Rattus norvegicus Espn Espin [Q63618]

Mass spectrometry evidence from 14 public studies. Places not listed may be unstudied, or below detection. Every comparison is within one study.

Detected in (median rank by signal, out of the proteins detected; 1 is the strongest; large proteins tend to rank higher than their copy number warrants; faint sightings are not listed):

Sertoli cells	no. 370 of 4400 (1 study)
spermatocytes	no. 570 of 4300 (1 study)
testis	no. 650 of 3000 (4 studies, 480 to 760)
spermatids	no. 880 of 4200 (1 study)
urine	no. 740 of 1900 (1 study)
kidney	no. 1800 of 5100 (5 studies, 1300 to 2600)
INS-1 832/13 cells	no. 1900 of 3200 (1 study)
INS-1 cells	no. 3200 of 5000 (1 study)
kidney tubules	no. 3900 of 5900 (1 study)
neurointermediate lobe of pituitary	no. 4700 of 7800 (1 study)

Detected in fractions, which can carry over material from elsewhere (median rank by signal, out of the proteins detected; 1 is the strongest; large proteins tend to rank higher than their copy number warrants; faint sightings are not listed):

spermatids, manchette	no. 35 of 1700 (1 study)

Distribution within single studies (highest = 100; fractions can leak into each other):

testis 100, kidney 41
testis 100, skeletal muscle 29, kidney 24

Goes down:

bile acid diet (1% w/w, 10 days) vs control diet [colonic epithelial cells isolated from male Wistar Munich rats]: 1.3× (n=5)
palmitate 0.4 mM (24 h) vs untreated [rat INS-1E insulinoma cells]: 1.5× (n=2)

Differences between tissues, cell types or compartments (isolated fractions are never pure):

kidney vs lung [Rattus norvegicus]: quantified only in kidney (n=8, technical repeats)
testis vs liver, both fresh frozen [Rattus norvegicus]: quantified only in testis frozen (n=4)
testis vs kidney [Rattus norvegicus]: 4.3× higher (n=4)